## Gallus gallus NHP2, Ribonucloprotein

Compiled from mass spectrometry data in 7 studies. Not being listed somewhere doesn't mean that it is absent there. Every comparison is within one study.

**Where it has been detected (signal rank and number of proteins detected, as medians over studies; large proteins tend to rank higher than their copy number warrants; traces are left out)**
- chondrogenic micromass culture: no. 780 of 5900 (1 study)
- DT40 cells: no. 730 of 5100 (2 studies, 560 to 910)
- midbrain: no. 800 of 5800 (1 study)
- liver: no. 1700 of 5300 (1 study)
- brain: no. 2500 of 6300 (1 study)

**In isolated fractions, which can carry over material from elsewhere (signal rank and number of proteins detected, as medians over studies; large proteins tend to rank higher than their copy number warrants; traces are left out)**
- DT40 cells, chromatin: no. 1500 of 5700 (1 study)

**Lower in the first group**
- day 15 vs day 1 of chondrogenic culture, in chondrogenic micromass cultures from chicken embryonic limb bud chondroprogenitor cells: 2.3x (n=3)
- day 6 vs day 1 of chondrogenic culture, in chondrogenic micromass cultures from chicken embryonic limb bud chondroprogenitor cells: 2x (n=3)

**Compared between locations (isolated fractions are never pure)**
- migrasomes (collagen) vs cell body, in Gallus gallus embryo cells: 1.5x lower (n=3)